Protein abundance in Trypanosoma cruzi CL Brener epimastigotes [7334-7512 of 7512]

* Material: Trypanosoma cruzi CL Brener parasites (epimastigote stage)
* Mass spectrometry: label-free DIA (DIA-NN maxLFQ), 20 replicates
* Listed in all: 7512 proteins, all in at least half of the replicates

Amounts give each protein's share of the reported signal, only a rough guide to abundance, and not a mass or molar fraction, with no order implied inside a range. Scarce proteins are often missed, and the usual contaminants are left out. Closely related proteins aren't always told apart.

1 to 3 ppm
gene,protein_name
ALP1,"Actin, putative"
FEN1,Flap endonuclease 1
RibJ,Riboflavin transporter RibJ
Tc00.1047053426799.9,Uncharacterized protein
Tc00.1047053503413.19,Uncharacterized protein
Tc00.1047053503671.20,Glycerol-3-phosphate dehydrogenase NAD-dependent N-terminal domain-containing protein
Tc00.1047053503723.50,Uncharacterized protein
Tc00.1047053503885.70,J domain-containing protein
Tc00.1047053503965.10,tRNA N(3)-methylcytidine methyltransferase
Tc00.1047053504005.40,Uncharacterized protein
Tc00.1047053504021.120,Uncharacterized protein
Tc00.1047053504029.50,Splicing factor YJU2
Tc00.1047053504105.240,LisH domain-containing protein
Tc00.1047053504111.40,Uncharacterized protein
Tc00.1047053504131.30,"Ubiquitin-activating enzyme, putative"
Tc00.1047053504151.30,DUF676 domain-containing protein
Tc00.1047053504179.60,Defective in cullin neddylation protein
Tc00.1047053504213.70,CW-type domain-containing protein
Tc00.1047053504245.9,Uncharacterized protein
Tc00.1047053504935.20,Ribosome recycling factor domain-containing protein
Tc00.1047053505555.50,Uncharacterized protein
Tc00.1047053506169.21,"Retrotransposon hot spot (RHS) protein, putative"
Tc00.1047053506179.30,Uncharacterized protein
Tc00.1047053506265.180,DUS-like FMN-binding domain-containing protein
Tc00.1047053506303.130,Cilia- and flagella-associated protein 91
Tc00.1047053506413.50,Leucine-rich repeat protein (LRRP)
Tc00.1047053506511.70,protein-histidine N-methyltransferase
Tc00.1047053506529.595,Uncharacterized protein
Tc00.1047053506559.320,Membrane magnesium transporter
Tc00.1047053506563.160,Raptor N-terminal CASPase-like domain-containing protein
Tc00.1047053506705.60,Beta-fructofuranosidase-like protein
Tc00.1047053506725.50,Uncharacterized protein
Tc00.1047053506773.10,Uncharacterized protein
Tc00.1047053506835.99,Uncharacterized protein
Tc00.1047053506855.280,ATP-dependent DNA helicase
Tc00.1047053506931.64,Uncharacterized protein
Tc00.1047053506983.60,"DNA excision repair protein, putative"
Tc00.1047053507017.30,Rubisco LSMT substrate-binding domain-containing protein
Tc00.1047053507047.170,Cytidyltransferase-like domain-containing protein
Tc00.1047053507053.80,Uncharacterized protein
Tc00.1047053507093.339,Uncharacterized protein
Tc00.1047053507099.110,Uncharacterized protein
Tc00.1047053507143.80,Uncharacterized protein
Tc00.1047053507389.10,Uncharacterized protein
Tc00.1047053507529.10,Zinc finger C2H2 LYAR-type domain-containing protein
Tc00.1047053507625.99,Glutamate--cysteine ligase
Tc00.1047053507641.70,Tetratricopeptide repeat-containing protein
Tc00.1047053507649.60,Uncharacterized protein
Tc00.1047053507747.210,Conserved oligomeric Golgi complex subunit 7
Tc00.1047053507809.119,Atg6 BARA domain-containing protein
Tc00.1047053507851.50,Uncharacterized protein
Tc00.1047053507873.30,"RNA-binding protein, putative"
Tc00.1047053508077.9,Uncharacterized protein
Tc00.1047053508153.80,DNA replication complex GINS protein SLD5
Tc00.1047053508207.220,Cleavage and polyadenylation specificity factor subunit 5
Tc00.1047053508257.130,F-box domain-containing protein
Tc00.1047053508307.10,Uncharacterized protein
Tc00.1047053508397.70,Riboflavin transporter RibJ
Tc00.1047053508445.70,Uncharacterized protein
Tc00.1047053508503.70,Uncharacterized protein
Tc00.1047053508505.40,Carbohydrate-binding/sugar hydrolysis domain-containing protein
Tc00.1047053508545.9,Dynein heavy chain
Tc00.1047053508641.180,RNA-binding protein 38
Tc00.1047053508691.10,Uncharacterized protein
Tc00.1047053508693.30,Uncharacterized protein
Tc00.1047053508711.49,Conserved oligomeric Golgi complex subunit 5
Tc00.1047053508713.10,Uncharacterized protein
Tc00.1047053508741.330,Uncharacterized protein
Tc00.1047053508809.30,"ABC transporter, putative"
Tc00.1047053508881.60,Uncharacterized protein
Tc00.1047053508909.30,Uncharacterized protein
Tc00.1047053509053.40,Spindle pole body component
Tc00.1047053509437.50,"AAA ATPase, putative"
Tc00.1047053509529.19,"Dispersed gene family protein 1 (DGF-1), putative"
Tc00.1047053509551.50,Uncharacterized protein
Tc00.1047053509625.30,Coiled-coil domain-containing protein
Tc00.1047053509633.30,3-beta hydroxysteroid dehydrogenase/isomerase domain-containing protein
Tc00.1047053509669.10,Uncharacterized protein
Tc00.1047053509683.24,"DNA-directed RNA polymerases I, II, and III subunit RPABC5"
Tc00.1047053509715.20,"Clathrin coat assembly protein, putative"
Tc00.1047053509805.70,200 kDa antigen p200
Tc00.1047053509859.60,Uncharacterized protein
Tc00.1047053509937.110,Pyrroline-5-carboxylate reductase catalytic N-terminal domain-containing protein
Tc00.1047053510007.30,"RNA-binding protein, putative"
Tc00.1047053510089.80,non-specific serine/threonine protein kinase
Tc00.1047053510101.260,Uncharacterized protein
Tc00.1047053510155.50,EF-hand domain-containing protein
Tc00.1047053510161.20,Uncharacterized protein
Tc00.1047053510289.10,Uncharacterized protein
Tc00.1047053510329.110,PH domain-containing protein
Tc00.1047053510329.70,"Protein kinase, putative"
Tc00.1047053510355.240,Uncharacterized protein
Tc00.1047053510359.320,"DNA-directed RNA polymerase III subunit, putative"
Tc00.1047053510409.10,"Protein kinase, putative"
Tc00.1047053510409.60,Uncharacterized protein
Tc00.1047053510421.330,Uncharacterized protein
Tc00.1047053510431.240,Trichohyalin
Tc00.1047053510531.60,Uncharacterized protein
Tc00.1047053510667.30,Integral membrane bound transporter domain-containing protein
Tc00.1047053510759.10,Short-chain dehydrogenase
Tc00.1047053510769.150,Uncharacterized protein
Tc00.1047053510853.120,Uncharacterized protein
Tc00.1047053510895.20,Uncharacterized protein
Tc00.1047053511025.120,"CYC2-like cyclin, putative"
Tc00.1047053511165.10,"ATP-dependent DEAD/H RNA helicase, putative"
Tc00.1047053511249.4,"RNA editing 3' terminal uridylyl transferase 1, putative"
Tc00.1047053511253.20,"Kinesin-like protein, putative"
Tc00.1047053511261.120,"Pumilio/PUF RNA binding protein 2, putative"
Tc00.1047053511261.80,PAP/OAS1 substrate-binding-related domain-containing protein
Tc00.1047053511283.210,Uncharacterized protein
Tc00.1047053511285.120,Probable eukaryotic initiation factor 4A
Tc00.1047053511301.170,"Retrotransposon hot spot (RHS) protein, putative"
Tc00.1047053511367.150,Leucine-rich repeat protein (LRRP)
Tc00.1047053511417.94,Uncharacterized protein
Tc00.1047053511421.30,Uncharacterized protein
Tc00.1047053511491.170,Sulfhydryl oxidase
Tc00.1047053511529.240,SAM-dependent MTase RsmB/NOP-type domain-containing protein
Tc00.1047053511537.60,EngB-type G domain-containing protein
Tc00.1047053511575.110,Uncharacterized protein
Tc00.1047053511619.10,Rab-GAP TBC domain-containing protein
Tc00.1047053511625.40,"Protein phosphatase 2C, putative"
Tc00.1047053511725.240,Tyrosine phosphatase
Tc00.1047053511817.100,Uncharacterized protein
Tc00.1047053511871.20,Uncharacterized protein
Tc00.1047053511907.250,Uncharacterized protein

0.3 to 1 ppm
gene,protein_name
Tc00.1047053414243.20,Uncharacterized protein
Tc00.1047053464807.20,Uncharacterized protein
Tc00.1047053503425.10,Uncharacterized protein
Tc00.1047053503641.10,Uncharacterized protein
Tc00.1047053503677.29,Uncharacterized protein
Tc00.1047053503697.100,Uncharacterized protein
Tc00.1047053503729.19,Uncharacterized protein
Tc00.1047053503791.20,Zinc-finger of a C2HC-type
Tc00.1047053503847.20,"Myosin heavy chain, putative"
Tc00.1047053505943.40,Uncharacterized protein
Tc00.1047053506191.39,"Dispersed gene family protein 1 (DGF-1), putative"
Tc00.1047053506195.200,NUP-1 protein
Tc00.1047053506221.100,Serine/threonine-protein phosphatase 2A 55 kDa regulatory subunit B
Tc00.1047053506247.370,Uncharacterized protein
Tc00.1047053506425.130,CMP/dCMP-type deaminase domain-containing protein
Tc00.1047053506485.90,Uncharacterized protein
Tc00.1047053506527.4,Uncharacterized protein
Tc00.1047053506617.70,"Glycosylphosphatidylinositol-specific phospholipase C, putative"
Tc00.1047053506811.120,PH-like domain-containing protein
Tc00.1047053506893.70,Uncharacterized protein
Tc00.1047053506925.290,WW domain-containing protein
Tc00.1047053506989.250,Uncharacterized protein
Tc00.1047053507129.19,Uncharacterized protein
Tc00.1047053507513.30,Uncharacterized protein
Tc00.1047053507641.110,Transmembrane protein
Tc00.1047053507675.39,Uncharacterized protein
Tc00.1047053508027.100,Uncharacterized protein
Tc00.1047053508461.460,Uncharacterized protein
Tc00.1047053508741.190,Ribosome biogenesis protein SLX9
Tc00.1047053508989.100,Nucleoside diphosphate kinase-like domain-containing protein
Tc00.1047053509065.150,CNNM transmembrane domain-containing protein
Tc00.1047053509165.30,"AGP2beta-2, putative"
Tc00.1047053509399.110,Transmembrane protein
Tc00.1047053509875.120,"Trans-sialidase, putative"
Tc00.1047053509999.60,"Lipase domain protein, putative"
Tc00.1047053510187.320,Ataxin-10 domain-containing protein
Tc00.1047053510253.10,Ubiquitin-like domain-containing protein
Tc00.1047053510297.20,XPC-binding domain-containing protein
Tc00.1047053510329.50,Uncharacterized protein
Tc00.1047053510349.64,Uncharacterized protein
Tc00.1047053510359.570,"Mucin-associated surface protein (MASP), putative"
Tc00.1047053510437.50,Uncharacterized protein
Tc00.1047053510757.9,Uncharacterized protein
Tc00.1047053510859.40,Uncharacterized protein
Tc00.1047053510879.70,"Selenocysteine-tRNA-specific elongation factor, putative"
Tc00.1047053510889.251,Present in the outer mitochondrial membrane proteome 18
Tc00.1047053511165.30,Uncharacterized protein
Tc00.1047053511211.180,Uncharacterized protein
Tc00.1047053511277.150,Uncharacterized protein
Tc00.1047053511425.40,Uncharacterized protein
Tc00.1047053511529.40,Uncharacterized protein
Tc00.1047053511577.70,Right handed beta helix domain-containing protein
Tc00.1047053511653.30,Uncharacterized protein
Tc00.1047053511911.120,DNA polymerase eta